## ATP synthase F(0) complex subunit C1, mitochondrial (ATP5MC1), Homo sapiens [P05496]

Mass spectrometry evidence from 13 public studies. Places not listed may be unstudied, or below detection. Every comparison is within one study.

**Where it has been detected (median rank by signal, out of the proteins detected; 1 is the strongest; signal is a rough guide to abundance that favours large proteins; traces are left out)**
- CD8+ T cell clones: #240 of 2800 (1 study)
- iPSC-derived macrophages: #2200 of 9100 (1 study)
- ovarian clear cell carcinoma cells: #2600 of 6100 (1 study)
- HFFF2 cells: #3100 of 6700 (1 study)
- HFFF2 cells (Homo sapiens with Human betaherpesvirus 5): #3200 of 6800 (1 study)
- iPSC-derived neuronal cells: #3400 of 7600 (1 study)
- hTERT RPE-1 cells: #4100 of 7100 (1 study)

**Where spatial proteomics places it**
- mitochondrion: U2OS cells

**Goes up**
- rosiglitazone vs solvent control [adipocytes differentiated in culture from stromal vascular fraction cells of human subcutaneous adipose tissue]: 3.1× (n=7)
- JPH203 plus MK-2206 vs JPH203 alone [human MIA PaCa-2 pancreatic cancer cells]: 1.8× (n=3)
- long-term endurance training vs untrained, in men [vastus lateralis skeletal muscle of adult men]: 1.4× (n=9)

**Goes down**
- LIN28A shRNA knockdown vs scrambled shRNA [human imatinib-resistant ImR K562 cells transduced with shRNA]: 1.5× (n=3)
- 7 days after wounding vs 1 day after wounding [full-thickness skin biopsies from leg wounds of healthy older adults]: 1.8× (n=14)
- reconditioning with whole blood vs decellularized [tissue-engineered human veins]: 1.9× (n=15)